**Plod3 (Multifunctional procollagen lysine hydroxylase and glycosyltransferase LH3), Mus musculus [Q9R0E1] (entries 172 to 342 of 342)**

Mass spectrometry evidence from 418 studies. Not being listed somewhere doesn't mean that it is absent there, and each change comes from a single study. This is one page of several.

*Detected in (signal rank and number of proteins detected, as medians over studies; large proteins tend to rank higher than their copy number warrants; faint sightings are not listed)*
gastruloids  no. 2900 of 5000 (1 study)
cortical cultures (Mus musculus with Human alphaherpesvirus 1)  no. 2600 of 4100 (1 study)
right atrium  no. 3100 of 5500 (2 studies, 2800 to 3500)
Th17 cells  no. 3400 of 6000 (1 study)
testis  no. 3800 of 7800 (4 studies, 2300 to 5400)
left atrium  no. 3200 of 5300 (2 studies, 2900 to 3400)
liver  no. 3400 of 6200 (31 studies, middle half 2600 to 4000)
spleen  no. 3900 of 8100 (7 studies, 2200 to 5500)
peritoneal mast cells  no. 3000 of 4700 (1 study)
colon (Mus musculus with Citrobacter rodentium)  no. 3100 of 4700 (1 study)
lymph node T cells  no. 3700 of 7000 (1 study)
T cells  no. 3900 of 7400 (1 study)
spermatogonia  no. 3900 of 7300 (1 study)
CD8+ T cells  no. 3900 of 6900 (8 studies, middle half 3000 to 4200)
colon epithelial cells  no. 3800 of 6800 (3 studies, 1900 to 4700)
intestinal organoids  no. 3400 of 5300 (2 studies, 2700 to 4200)
cortical neurons  no. 3900 of 6900 (3 studies, 3700 to 4200)
calvaria  no. 3200 of 4600 (1 study)
left ventricle  no. 3400 of 5200 (2 studies, 3100 to 3600)
blood myeloid cells  no. 3700 of 6000 (1 study)
right ventricle  no. 3400 of 5100 (1 study)
B16 cells  no. 3600 of 5600 (1 study)
paw skin  no. 4000 of 6900 (2 studies)
CGR8 cells  no. 3700 of 6000 (1 study)
mini-oocytes  no. 4000 of 6000 (1 study)
kidney tubules  no. 4500 of 6600 (1 study)
hippocampal neurons  no. 5000 of 8000 (1 study)
brain  no. 5200 of 7800 (3 studies, 2400 to 6900)
thymus  no. 5300 of 8000 (1 study)
mammary xenograft tumor (Homo sapiens with Mus musculus)  no. 5400 of 8100 (1 study)
striatum  no. 6000 of 8800 (1 study)

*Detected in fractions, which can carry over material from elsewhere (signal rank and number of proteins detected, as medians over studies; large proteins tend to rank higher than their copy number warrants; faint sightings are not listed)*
pancreatic ductal adenocarcinoma cells, integrin adhesion complexes  no. 23 of 420 (1 study)
GT1-7 cells, mitochondria  no. 70 of 3400 (1 study)
GT1-7 cells, light organelle pellet  no. 72 of 3500 (1 study)
3T3-J2 fibroblasts, culture medium  no. 58 of 1100 (1 study)
brain endothelial cells, culture medium  no. 120 of 2000 (1 study)
embryonic fibroblasts, chromatin gradient fraction 2  no. 170 of 1900 (1 study)
embryonic fibroblasts, chromatin gradient fraction 3  no. 150 of 990 (1 study)
Engelbreth-Holm-Swarm sarcoma, extracellular matrix  no. 200 of 1600 (1 study)
cancer-associated fibroblasts, culture medium  no. 320 of 3400 (1 study)
embryonic fibroblasts, membranes  no. 360 of 3700 (1 study)
embryonic fibroblasts, chromatin gradient fraction 4  no. 270 of 1900 (1 study)
reprogrammed hepatocytes, culture medium  no. 270 of 1700 (1 study)
pancreatic cancer cells, culture medium  no. 360 of 2800 (1 study)
primary myoblasts, cytoplasm  no. 450 of 3800 (1 study)
embryonic fibroblasts, cell surface  no. 240 of 970 (2 studies, 150 to 330)
Melan-a cells, culture medium  no. 230 of 850 (1 study)
small intestinal epithelial cells, membranes  no. 640 of 6400 (1 study)
fibroblasts, culture medium  no. 350 of 1900 (2 studies, 330 to 380)
Tm1 cells, culture medium  no. 260 of 940 (1 study)
hepatic stellate cells, membranes  no. 560 of 3900 (1 study)
MC38 cells, culture medium  no. 390 of 1800 (1 study)
bone marrow-derived dendritic cells, phagosomes  no. 440 of 2300 (1 study)
J774 macrophages, light membranes  no. 540 of 3100 (1 study)
brown adipocytes, mitochondria  no. 620 of 3200 (1 study)
SCLC cells, extracellular vesicles  no. 520 of 2300 (1 study)
mesothelial cells, membranes  no. 860 of 6000 (1 study)
9091 pancreatic cancer cells, culture medium  no. 660 of 2700 (1 study)
bone marrow, membranes  no. 1200 of 8500 (1 study)
astrocytes, culture medium  no. 800 of 3400 (1 study)
cortical cultures, culture medium  no. 680 of 2500 (1 study)
C2C12 cells, cytoplasm  no. 1200 of 6900 (1 study)
C2C12 cells, nucleus  no. 1300 of 5800 (1 study)
bone marrow neutrophils, neutrophil extracellular traps (Mus musculus with SFTS virus)  no. 1200 of 4200 (1 study)
small intestinal epithelial cells, cytosol  no. 1400 of 4900 (1 study)
brain microvessels, microvascular fragments  no. 2200 of 9100 (1 study)

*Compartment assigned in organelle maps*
endoplasmic reticulum  cortical neurons, primary neurons, kidney, liver
endoplasmic reticulum and golgi apparatus  E14TG2a cells

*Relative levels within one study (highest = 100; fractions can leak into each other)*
cultured microglia 100, BV-2 cells 43, microglia 16
liver 100, kidney 95, brain 56
subcutaneous white adipose tissue 100, gonadal adipose tissue 96, lung 78, bone marrow 51, down to brain 15
dorsal root ganglion 100, paw skin 64, sciatic nerve 57, dorsal spinal cord 22
fractions of neural stem cells: nucleus 100, whole 58, cytosol 25
fractions of 4T1 cells: motile vesicles 100, blebbisomes 33, 2800 g pellet 17, large extracellular vesicles 10, down to small extracellular vesicles 10

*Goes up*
conditioned medium of lethally irradiated mouse 3T3-J2 fibroblast feeder cells | low-quality vs standard-quality feeder layer, medium at 16 h | 2× (n=3)
adipocyte-derived extracellular vesicles from epididymal white adipose tissue of male C57BL/6J mice, isolated by ultracentrifugation | obese vs lean mice, ultracentrifugation-isolated AdEVs | 2.5× (n=4)
aorta segments of adult male Ldlr-/- mice | angiotensin II infusion vs saline | 1.8× (n=48)
primary B cells from mouse lymph nodes | activated vs naive | quantified only in Activated control (n=3)
splenic CD23+ B cells from mice, purified and stimulated in vitro | TLR9 ligand added vs none, in wild-type B cells stimulated with anti-IgM and anti-CD40 | 1.4× (n=4)
B cells purified from lymph nodes of adult C57BL/6 mice | anti-CD40 + IL-4 (40 h) vs naive | quantified only in CD40 + IL-4 (n=3)
B cells purified from lymph nodes of adult C57BL/6 mice | anti-IgM + anti-CD40 (40 h) vs naive | quantified only in IgM + CD40 (n=3)
B cells purified from lymph nodes of adult C57BL/6 mice | anti-IgM + anti-CD40 + IL-4 (40 h) vs naive | quantified only in IgM + CD40 + IL-4 (n=3)
B cells purified from lymph nodes of adult C57BL/6 mice | anti-IgM + IL-4 (40 h) vs naive | quantified only in IgM + IL-4 (n=3)
single pre-implantation mouse embryos | mTOR inhibitor (5 days) vs normal E4.5 | 1.6× (n=4)
bone marrow-derived macrophages from mice | LPS (24 h) vs untreated, wild type | 2.1× (n=3)
bone marrow-derived macrophages differentiated in vitro with M-CSF from C57BL/6J mice | LPS (10 ng/ml, 24 h) vs untreated | 1.5× (n=4)
conditioned serum-free medium of differentiated C2C12 myotubes | AICAR (0.5 mM, 6 h) vs untreated | 2.5× (n=5)
primary CD4+ T cells from mice transduced with an empty vector | CD3/CD28 activation for 24 h vs non-stimulated, empty vector | 2.4× (n=4)
primary CD4+ T cells from mice transduced with an empty vector | CD3/CD28 activation for 48 h vs non-stimulated, empty vector | 3.7× (n=4)
EpCAM+ colonic epithelial cells sorted from distal colon of C57BL/6 mice | wild-type C. rodentium-attached cells (6 dpi) vs uninfected | 2.1× (n=3)
EpCAM+ colonic epithelial cells sorted from distal colon of C57BL/6 mice | CRM12 C. rodentium-attached cells (6 dpi) vs uninfected | 2.3× (n=3)
distal colon of mice | treated vs untreated | 1.8× (n=8)
mouse embryonic fibroblasts and early iPSC colonies during reprogramming with Yamanaka factors | CYLD-deficient vs wild-type, day 3 of reprogramming | 1.6× (n=3)
mouse E14Tg2a embryonic stem cells | 2iL to serum/LIF for 3 days vs 2iL | 1.8× (n=3)
epididymal visceral white adipose tissue of mice | 4 weeks high-fat diet then 4 weeks chow vs 8 weeks regular chow | 1.7× (n=5)
hearts of mice | AAV wild-type Rbm20 vs PBS, in wild-type mice | 1.5× (n=4)
hippocampus of 10-week-old male mice | CMTR1 conditional knockout (Emx1-Cre) vs wild type | 1.5× (n=4)
immortalized bone-marrow-derived macrophages from mice | extracellular Kdo2-lipid A (1 ng/mL, 24 h) vs untreated | 1.7× (n=3)
immortalized bone-marrow-derived macrophages from mice | Pam3CSK4 priming then transfected Kdo2-lipid A vs untreated | 1.8× (n=3)
immortalized bone-marrow-derived macrophages from mice | Pam3CSK4 priming then transfected lipid IVa vs untreated | 1.5× (n=3)
intestinal epithelial cells isolated from the colon of mice | wild-type Citrobacter rodentium infection vs uninfected | 1.9× (n=2)
kidney of adult male C57BL/6 mice | sepsis-associated acute kidney injury vs sepsis without kidney injury, both 24 h after LPS | 1.7× (n=6)
kidney of male mice | ischemia-reperfusion injury vs sham, both on control diet | 1.6× (n=3)
kidney of male mice | ischemia-reperfusion injury vs sham, both on methionine-deprived diet | 1.8× (n=3)
extracted fraction of kidneys from mice | Pkd1nl/nl vs wild type | 6.4× (n=4)
kidney of mice with hepatocyte-specific Uox deletion and control mice | liver-specific Uox knockout vs control | 1.6× (n=6)
mitochondria isolated from liver of adult C3H/HeJ mice | DEN-induced tumor vs saline-treated liver | 6.4× (n=8)
mitochondria isolated from liver of adult C3H/HeJ mice | DEN-induced tumor vs nontumor tissue of DEN-treated mice | 5.8× (n=9)
liver of mice | CDAHFD vs regular chow | 1.9× (n=6)
liver of male C57BL/6 mice | CCl4 vs olive oil control | 1.5× (n=3)
livers of adult female mice after 24 h fasting | hepatocyte Tsc1 knockout with RagA GTP vs wild type | 1.3× (n=4)
cytoplasmic fraction of livers from 3-month-old C57BL/6 mice | hepatocyte-specific Atg7 knockout vs control | 5.4×
cytoplasmic fraction of livers from 3-month-old C57BL/6 mice | hepatocyte Atg7 knockout with p62 S351A vs control | 3.5×
lung tissue of mice | bleomycin-induced fibrosis at day 28 vs healthy day 0 | 1.6× (n=4)
lung tissue of mice | bleomycin vs saline, in Vcan heterozygous mice | 3.4× (n=3)
mouse lung tumor-derived cells expressing Eml4-Alk variant 1 | lorlatinib vs DMSO | 1.9× (n=4)
mouse macrophages in culture | Neisseria OMVs (50 µg/mL, 24 h) vs PBS | 1.8× (n=3)
extracellular vesicles from mouse macrophage cultures | Ba-EVs (periodontitis model) vs control EVs | 1.7× (n=3)
macrophages differentiated in culture from mouse Hoxb8 progenitors with M-CSF | LPS (100 ng/ml, 24 h) vs untrained | 2.4× (n=4)
macrophages differentiated in culture from mouse Hoxb8 progenitors with M-CSF | poly(I:C) (10 µg/ml, 24 h) vs untrained | 2.5× (n=4)
cultured primary mouse mast cells | IgE, IL-4 and IL-33 vs untreated | 1.6× (n=4)
CD11b-positive microglia isolated from cerebrum of mice | APP NL-G-F knock-in vs wild type, 12 months old | 1.6× (n=3)
oocyte-like cells (mini-oocytes) induced in culture from mouse embryonic stem cells vs fully grown oocytes collected from ovaries of mice | 8F mini-oocytes (day 21) vs in vivo fully grown oocytes | 2.3× (n=3)
mouse NIH-3T3 fibroblasts | valinomycin with oleic acid vs valinomycin alone | 2.1× (n=3)
pancreas of mice | cerulein-induced acute pancreatitis vs sham | 3.2× (n=6)
proximal colon of mice | treated vs untreated | 2× (n=8)
right ventricle of mice | Pkp2 conditional knockout vs control | 1.4× (n=5)
right ventricle of adult mice | high-fat diet, L-NAME and chronic hypoxia vs standard chow diet | 2× (n=4)
right ventricle of adult mice | chronic hypoxia vs standard chow diet (normoxia) | 1.7× (n=4)
right ventricle of adult mice | chronic hypoxia added to high-fat diet and L-NAME vs high-fat diet and L-NAME alone | 1.7× (n=5)

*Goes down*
secreted proteins in concentrated culture supernatant of mouse 9091 pancreatic cancer cells | trametinib plus nintedanib (3 days) vs untreated | 7.1× (n=3)
secreted proteins in concentrated culture supernatant of mouse 9091 pancreatic cancer cells | trametinib plus nintedanib (7 days) vs untreated | 6.4× (n=3)
single pre-implantation mouse embryos | FOXO inhibitor vs none, both under mTOR inhibitor for 5 days | 1.9× (n=4)
single pre-implantation mouse embryos | CPT1 inhibitor vs none, both under mTOR inhibitor for 5 days | 1.6× (n=4)
single pre-implantation mouse embryos | FOXO inhibitor vs none, both with L-carnitine under mTOR inhibitor for 5 days | 2.3× (n=5)
brain of C57BL/6J mice | 4 weeks vs 1 week of age | 1.8× (n=9)
CD8 T cells sorted from lymph nodes of P14 TCR-transgenic mice after in vitro peptide stimulation | PD184352 (2 uM) vs no inhibitor, both GP33-stimulated for 24 h | 1.6× (n=3)
decellularized extracellular matrix of colon from mice | DSS colitis day 80 vs healthy | 2.6× (n=5)
EpCAM+ colonic epithelial cells sorted from distal colon of C57BL/6 mice | C. rodentium-attached vs non-attached cells, wild-type infection at 6 dpi | 1.8× (n=3)
EpCAM+ colonic epithelial cells sorted from distal colon of C57BL/6 mice | C. rodentium-attached vs non-attached cells, CRM12 infection at 6 dpi | 1.4× (n=3)
cultured dorsal root ganglion explants of adult wild-type mice | oxaliplatin (50 uM, 48 h) vs vehicle | 1.8× (n=4)
mouse embryonic fibroblasts and early iPSC colonies during reprogramming with Yamanaka factors | day 3 vs day 0 of reprogramming, wild-type | 1.8× (n=3)
immortalized mouse macrophages (wild type) | LPS (6 h) vs untreated | 1.5× (n=3)
immortalized mouse macrophages with CRISPR MARCKS knockout | LPS (24 h) vs untreated, in MARCKS knockout cells | 1.7× (n=3)
mini-gut organoids grown from mouse Lgr5+ intestinal stem cells in Matrigel | differentiated enterocyte-like state (Wnt inhibition with IWP-2) vs crypt-like state (Wnt stimulation with CHIR99021) | 2.8× (n=3)
mini-gut organoids grown in Matrigel from mouse Lgr5+ intestinal stem cells | differentiated (Wnt inhibition, IWP-2) vs crypt-like (Wnt stimulation, CHIR99021) | 2.8× (n=3)
kidney of C57BL/6J mice | 4 weeks vs 1 week of age | 2.7× (n=10)
liver of C57BL/6J mice | 4 weeks vs 1 week of age | 1.7× (n=10)
quiescent primary lung fibroblasts from mice, grown to confluence in culture | 32 °C vs 37 °C, both in 350 mOsm/l medium | 1.5× (n=2)
cultured primary mouse mast cells | IL-4 vs untreated | 1.9× (n=4)
mouse MH22a hepatoma cells | tirapazamine-resistant subline (kept in 5 µM tirapazamine) vs parental line | 2.1× (n=3)
mouse NIH-3T3 fibroblasts | valinomycin vs vehicle | 3.1× (n=3)
conditioned medium of cultured pancreatic cancer cells derived from KPCP mouse tumors | BB94 vs DMSO | 1.9× (n=3)
phagosomes isolated from RAW264.7 mouse macrophages | IFN-γ activation vs resting | 2× (n=3)
sciatic nerve of C57BL/6J mice | 14-week-old vs 4-week-old females | 1.8× (n=3)
sorted male germ cells from mouse testis | early diplotene vs late pachytene spermatocytes | 6.7× (n=3)

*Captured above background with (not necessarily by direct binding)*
APEX2 proximity-labelling streptavidin pull-downs from mouse C2C12 myoblasts | Twinkle-K320E-APEX2 vs empty vector | 2.1× (n=3)
streptavidin pull-downs from mouse MuTuDC dendritic cells expressing TurboID-IRAP | biotin added vs no biotin, after yeast cell uptake | quantified only in with biotin (n=4)
anti-FLAG pull-downs from conditionally immortalized mouse podocytes (hsMPs) expressing 3XFLAG-tagged protein | 3XFLAG-YAP pull-down vs 3XFLAG-Ruby pull-down | quantified only in YAP bait (n=5)

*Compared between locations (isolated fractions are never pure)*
extracellular vesicles from mouse 4T1 breast cancer cells | MoVes vs small EVs | 12× higher (n=3)
extracellular vesicles from mouse 4T1 breast cancer cells | MoVes vs large EVs | 8.5× higher (n=3)
Mus musculus | brain capillary fraction vs whole brain lysate | 8.9× higher (n=4)
Mus musculus | dorsal spinal cord vs dorsal root ganglia | 4.4× lower (n=6)
Mus musculus | kidney vs brain | 1.7× higher (n=2)
Mus musculus | liver vs brain | 1.8× higher (n=2)
Mus musculus nuclear extract | lung vs liver, ZT7 | 3.5× higher (n=3)
Mus musculus nuclear extract | lung vs liver, ZT10 | 3× higher (n=3)
mouse neural stem cells | nucleus vs whole cell input | 1.7× higher (n=4)
mouse neural stem cells | nucleus vs cytosol | 4× higher (n=4)
Mus musculus T-cell blasts | exosomes vs parental cell lysate | 14× higher (n=3)
soleus muscle of mice, dissected into parts | tendon vs central muscle | quantified only in tendon (n=4)